Two-component system sensor histidine kinase (BT_0998) in Bacteroides thetaiotaomicron

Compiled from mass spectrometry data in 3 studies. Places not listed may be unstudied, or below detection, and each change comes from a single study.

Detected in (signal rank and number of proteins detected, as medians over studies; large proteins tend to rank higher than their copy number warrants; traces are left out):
- cultured cells  rank 1200 of 1900 (1 study)

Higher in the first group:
- BT1221 (G6PDH) deletion vs wild type [whole cells of Bacteroides thetaiotaomicron VPI-5482]: 2.4-fold (n=6)
- rokA (glucokinase) deletion vs wild type [whole cells of Bacteroides thetaiotaomicron VPI-5482]: 11-fold (n=5)
- rokA deletion in ppGpp0 background vs ppGpp0 alone [whole cells of Bacteroides thetaiotaomicron VPI-5482]: 9-fold (n=6)

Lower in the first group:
- bamH deletion vs wild type [total membrane fraction of Bacteroides thetaiotaomicron VPI-5482 cultured anaerobically in rich medium]: 1.5-fold (n=3)